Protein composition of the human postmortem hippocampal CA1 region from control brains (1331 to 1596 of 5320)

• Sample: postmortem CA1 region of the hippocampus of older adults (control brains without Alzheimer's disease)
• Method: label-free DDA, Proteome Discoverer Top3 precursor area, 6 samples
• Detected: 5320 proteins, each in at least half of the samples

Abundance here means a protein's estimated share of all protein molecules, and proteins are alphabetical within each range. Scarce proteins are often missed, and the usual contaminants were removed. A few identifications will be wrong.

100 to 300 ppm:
symbol	protein_name
AASDHPPT	L-aminoadipate-semialdehyde dehydrogenase-phosphopantetheinyl transferase
ABHD10	Palmitoyl-protein thioesterase ABHD10, mitochondrial
AIFM1	Apoptosis-inducing factor 1, mitochondrial
AMPD3	AMP deaminase 3
APC	Adenomatous polyposis coli protein
BDH1	D-beta-hydroxybutyrate dehydrogenase, mitochondrial
FAM120A	Constitutive coactivator of PPAR-gamma-like protein 1
FKBP4	Peptidyl-prolyl cis-trans isomerase FKBP4
FMN2	Formin-2
GABRB3	Gamma-aminobutyric acid receptor subunit beta-3
GBF1	Golgi-specific brefeldin A-resistance guanine nucleotide exchange factor 1
HPCA	Neuron-specific calcium-binding protein hippocalcin
PSPC1	Paraspeckle component 1
RPS21	Small ribosomal subunit protein eS21
RPTOR	Regulatory-associated protein of mTOR
SNX6	Sorting nexin-6
SUB1	Activated RNA polymerase II transcriptional coactivator p15
WASHC5	WASH complex subunit 5
WASL	Actin nucleation-promoting factor WASL

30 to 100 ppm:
gene_name	description
ABHD14B	Putative protein-lysine deacylase ABHD14B
ABHD16A	Phosphatidylserine lipase ABHD16A
ABI1	Abl interactor 1
ABI2	Abl interactor 2
ACAD9	Complex I assembly factor ACAD9, mitochondrial
ACO1	Cytoplasmic aconitate hydratase
ACTBL2	Beta-actin-like protein 2
ADCYAP1R1	Pituitary adenylate cyclase-activating polypeptide type I receptor
ADGRB1	Adhesion G protein-coupled receptor B1
ADGRL1	Adhesion G protein-coupled receptor L1
AGAP1	Arf-GAP with GTPase, ANK repeat and PH domain-containing protein 1
ALCAM	CD166 antigen
ALDH16A1	Aldehyde dehydrogenase family 16 member A1
AP3S1	AP-3 complex subunit sigma-1
APBA1	Amyloid-beta A4 precursor protein-binding family A member 1
APOL2	Apolipoprotein L2
APPL1	DCC-interacting protein 13-alpha
ARHGAP21	Rho GTPase-activating protein 21
ARHGAP23	Rho GTPase-activating protein 23
ARHGAP44	Rho GTPase-activating protein 44
ARHGEF11	Rho guanine nucleotide exchange factor 11
ATAD3A	ATPase family AAA domain-containing protein 3A
ATCAY	Caytaxin
ATP2B2	Plasma membrane calcium-transporting ATPase 2
ATP6V0A1	V-type proton ATPase 116 kDa subunit a 1
ATP8A2	Phospholipid-transporting ATPase IB
AUP1	Lipid droplet-regulating VLDL assembly factor AUP1
B4GAT1	Beta-1,4-glucuronyltransferase 1
BBOX1	Gamma-butyrobetaine dioxygenase
BCAP31	B-cell receptor-associated protein 31
BCKDHA	2-oxoisovalerate dehydrogenase subunit alpha, mitochondrial
BCLAF1	Bcl-2-associated transcription factor 1
BEGAIN	Brain-enriched guanylate kinase-associated protein
BPGM	Bisphosphoglycerate mutase
BRI3BP	BRI3-binding protein
BRINP1	BMP/retinoic acid-inducible neural-specific protein 1
C2CD5	C2 domain-containing protein 5
CACNA1B	Voltage-dependent N-type calcium channel subunit alpha-1B
CALU	Calumenin
CARS2	Probable cysteine--tRNA ligase, mitochondrial
CCDC91	Coiled-coil domain-containing protein 91
CCNY	Cyclin-Y
CD55	Complement decay-accelerating factor
CIAO3	Cytosolic iron-sulfur assembly component 3
CLPB	Mitochondrial disaggregase
CLVS2	Clavesin-2
COASY	Bifunctional coenzyme A synthase
COPS3	COP9 signalosome complex subunit 3
COQ9	Ubiquinone biosynthesis protein COQ9, mitochondrial
CORO7	Coronin-7
COX4I1	Cytochrome c oxidase subunit 4 isoform 1, mitochondrial
CPLX1	Complexin-1
CPNE1	Copine-1
CRKL	Crk-like protein
CTSB	Cathepsin B
CUL5	Cullin-5
DAAM1	Disheveled-associated activator of morphogenesis 1
DAAM2	Disheveled-associated activator of morphogenesis 2
DDRGK1	DDRGK domain-containing protein 1
DDX3X	ATP-dependent RNA helicase DDX3X
DGKQ	Diacylglycerol kinase theta
DHX15	ATP-dependent RNA helicase DHX15
DNAJA3	DnaJ homolog subfamily A member 3, mitochondrial
DNAJB4	DnaJ homolog subfamily B member 4
DNM1	Dynamin-1
DPP3	Dipeptidyl peptidase 3
DUSP3	Dual specificity protein phosphatase 3
EARS2	Nondiscriminating glutamyl-tRNA synthetase EARS2, mitochondrial
EHD1	EH domain-containing protein 1
EIF2S2	Eukaryotic translation initiation factor 2 subunit 2
EIF3D	Eukaryotic translation initiation factor 3 subunit D
EIF3E	Eukaryotic translation initiation factor 3 subunit E
ELMO2	Engulfment and cell motility protein 2
ENAH	Protein enabled homolog
ENDOD1	Endonuclease domain-containing 1 protein
EVL	Ena/VASP-like protein
FBXO3	F-box only protein 3
FDXR	NADPH:adrenodoxin oxidoreductase, mitochondrial
FLNB	Filamin-B
GABBR1	Gamma-aminobutyric acid type B receptor subunit 1
GABRA1	Gamma-aminobutyric acid receptor subunit alpha-1
GABRG2	Gamma-aminobutyric acid receptor subunit gamma-2
GART	Trifunctional purine biosynthetic protein adenosine-3
GCDH	Glutaryl-CoA dehydrogenase, mitochondrial
GDAP1L1	Ganglioside-induced differentiation-associated protein 1-like 1
GK	Glycerol kinase
GLRX	Glutaredoxin-1
GPD1L	Glycerol-3-phosphate dehydrogenase 1-like protein
GPR158	Metabotropic glycine receptor
GRK2	Beta-adrenergic receptor kinase 1
GTPBP1	GTP-binding protein 1
GUCY1B1	Guanylate cyclase soluble subunit beta-1
H2AJ	Histone H2A.J
HARS1	Histidine--tRNA ligase, cytoplasmic
HCLS1	Hematopoietic lineage cell-specific protein
HDAC6	Protein deacetylase HDAC6
HECTD4	Probable E3 ubiquitin-protein ligase HECTD4
HOMER1	Homer protein homolog 1
HSD17B12	Very-long-chain 3-oxoacyl-CoA reductase
HSDL1	Inactive hydroxysteroid dehydrogenase-like protein 1
IDH1	Isocitrate dehydrogenase [NADP] cytoplasmic
IKBKB	Inhibitor of nuclear factor kappa-B kinase subunit beta
ILF2	Interleukin enhancer-binding factor 2
IMPA1	Inositol monophosphatase 1
INF2	Inverted formin-2
ITGB2	Integrin beta-2
JAKMIP2	Janus kinase and microtubule-interacting protein 2
JPT1	Jupiter microtubule associated homolog 1
KCNJ10	ATP-sensitive inward rectifier potassium channel 10
KCNMA1	Calcium-activated potassium channel subunit alpha-1
KIAA1217	Sickle tail protein homolog
KIF3A	Kinesin-like protein KIF3A
KIT	Mast/stem cell growth factor receptor Kit
KLC1	Kinesin light chain 1
KPNA6	Importin subunit alpha-7
LAMP1	Lysosome-associated membrane glycoprotein 1
LGALS3	Galectin-3
LIN7C	Protein lin-7 homolog C
LIPE	Hormone-sensitive lipase
LRP1B	Low-density lipoprotein receptor-related protein 1B
LRPAP1	Alpha-2-macroglobulin receptor-associated protein
LRRC40	Leucine-rich repeat-containing protein 40
LRRFIP1	Leucine-rich repeat flightless-interacting protein 1
LY6H	Lymphocyte antigen 6H
LYRM9	LYR motif-containing protein 9
MAP2K4	Dual specificity mitogen-activated protein kinase kinase 4
MAP4K4	Mitogen-activated protein kinase kinase kinase kinase 4
MAPK8IP3	C-Jun-amino-terminal kinase-interacting protein 3
MAPRE1	Microtubule-associated protein RP/EB family member 1
MARS1	Methionine--tRNA ligase, cytoplasmic
MAT2B	Methionine adenosyltransferase 2 subunit beta
MCAM	Cell surface glycoprotein MUC18
MCU	Calcium uniporter protein, mitochondrial
MECR	Enoyl-[acyl-carrier-protein] reductase, mitochondrial
MMS19	MMS19 nucleotide excision repair protein homolog
MPST	3-mercaptopyruvate sulfurtransferase
MVD	Diphosphomevalonate decarboxylase
MYCBP2	E3 ubiquitin-protein ligase MYCBP2
MYH11	Myosin-11
MYO6	Unconventional myosin-VI
NCLN	BOS complex subunit NCLN
NDUFB6	NADH dehydrogenase [ubiquinone] 1 beta subcomplex subunit 6
NECAP1	Adaptin ear-binding coat-associated protein 1
NECTIN1	Nectin-1
NIT2	Omega-amidase NIT2
NTM	Neurotrimin
NTRK3	NT-3 growth factor receptor
NUDC	Nuclear migration protein nudC
OPALIN	Opalin
OSBP	Oxysterol-binding protein 1
PARP1	Poly [ADP-ribose] polymerase 1
PCBP2	Poly(rC)-binding protein 2
PCYOX1	Prenylcysteine oxidase 1
PDIA4	Protein disulfide-isomerase A4
PEF1	Peflin
PEX5L	PEX5-related protein
PFAS	Phosphoribosylformylglycinamidine synthase
PFKFB2	6-phosphofructo-2-kinase/fructose-2,6-bisphosphatase 2
PGM2	Phosphopentomutase
PGP	Glycerol-3-phosphate phosphatase
PICALM	Phosphatidylinositol-binding clathrin assembly protein
PIP4K2A	Phosphatidylinositol 5-phosphate 4-kinase type-2 alpha
PLXNB1	Plexin-B1
PNMA8B	Paraneoplastic antigen-like protein 8B
PNP	Purine nucleoside phosphorylase
PNPLA8	Calcium-independent phospholipase A2-gamma
PPFIA4	Liprin-alpha-4
PPM1A	Protein phosphatase 1A
PRKAR1B	cAMP-dependent protein kinase type I-beta regulatory subunit
PRKCB	Protein kinase C beta type
PRODH	Proline dehydrogenase 1, mitochondrial
PRPF3	U4/U6 small nuclear ribonucleoprotein Prp3
PSMB3	Proteasome subunit beta type-3
PSMC4	26S proteasome regulatory subunit 6B
PSMD8	26S proteasome non-ATPase regulatory subunit 8
PTDSS2	Phosphatidylserine synthase 2
PTGDS	Prostaglandin-H2 D-isomerase
PTPRD	Receptor-type tyrosine-protein phosphatase delta
PTPRN	Receptor-type tyrosine-protein phosphatase-like N
QARS1	Glutamine--tRNA ligase
RAB11A	Ras-related protein Rab-11A
RAB11B	Ras-related protein Rab-11B
RAB11FIP5	Rab11 family-interacting protein 5
RAD23B	UV excision repair protein RAD23 homolog B
RANBP6	Ran-binding protein 6
RAPGEF4	Rap guanine nucleotide exchange factor 4
RBP1	Retinol-binding protein 1
RCN1	Reticulocalbin-1
RGS14	Regulator of G-protein signaling 14
RIMBP2	RIMS-binding protein 2
RPL12	Large ribosomal subunit protein uL11
RPL17	Large ribosomal subunit protein uL22
RRM2B	Ribonucleoside-diphosphate reductase subunit M2 B
SACM1L	Phosphatidylinositol-3-phosphatase SAC1
SART3	Spliceosome associated factor 3, U4/U6 recycling protein
SBDS	Ribosome maturation protein SBDS
SCCPDH	Saccharopine dehydrogenase-like oxidoreductase
SDR39U1	Epimerase family protein SDR39U1
SEC13	Protein SEC13 homolog
SF3B2	Splicing factor 3B subunit 2
SH3BGRL	Adapter SH3BGRL
SH3PXD2B	SH3 and PX domain-containing protein 2B
SHANK2	SH3 and multiple ankyrin repeat domains protein 2
SHISA7	Protein shisa-7
SHTN1	Shootin-1
SIPA1L1	Signal-induced proliferation-associated 1-like protein 1
SLC22A17	Solute carrier family 22 member 17
SLC25A1	Tricarboxylate transport protein, mitochondrial
SLC6A17	Sodium-dependent neutral amino acid transporter SLC6A17
SLC6A7	Sodium-dependent proline transporter
SLC7A5	Large neutral amino acids transporter small subunit 1
SLC8A1	Sodium/calcium exchanger 1
SNAP23	Synaptosomal-associated protein 23
SNRNP200	U5 small nuclear ribonucleoprotein 200 kDa helicase
SNX2	Sorting nexin-2
SPR	Sepiapterin reductase
SRSF2	Serine/arginine-rich splicing factor 2
SRSF3	Serine/arginine-rich splicing factor 3
SRSF7	Serine/arginine-rich splicing factor 7
STMN3	Stathmin-3
SUGP2	SURP and G-patch domain-containing protein 2
SYNM	Synemin
SYTL4	Synaptotagmin-like protein 4
TACO1	Translational activator of cytochrome c oxidase 1
TBC1D15	TBC1 domain family member 15
TBC1D9B	TBC1 domain family member 9B
TCEA1	Transcription elongation factor A protein 1
THEM6	Protein THEM6
TIMM50	Mitochondrial import inner membrane translocase subunit TIM50
TMEM109	Voltage-gated monoatomic cation channel TMEM109
TMEM205	Transmembrane protein 205
TMEM30A	Cell cycle control protein 50A
TMT1A	Thiol S-methyltransferase TMT1A
TNIK	TRAF2 and NCK-interacting protein kinase
TOMM34	Mitochondrial import receptor subunit TOM34
TPD52	Tumor protein D52
TSTD1	Thiosulfate:glutathione sulfurtransferase
TWF2	Twinfilin-2
UBA2	SUMO-activating enzyme subunit 2
UBE2D2	Ubiquitin-conjugating enzyme E2 D2
UBE2Z	Ubiquitin-conjugating enzyme E2 Z
UGGT1	UDP-glucose:glycoprotein glucosyltransferase 1
UNC13C	Protein unc-13 homolog C
VAT1	Synaptic vesicle membrane protein VAT-1 homolog
VGF	Neurosecretory protein VGF
VPS53	Vacuolar protein sorting-associated protein 53 homolog
XPNPEP1	Xaa-Pro aminopeptidase 1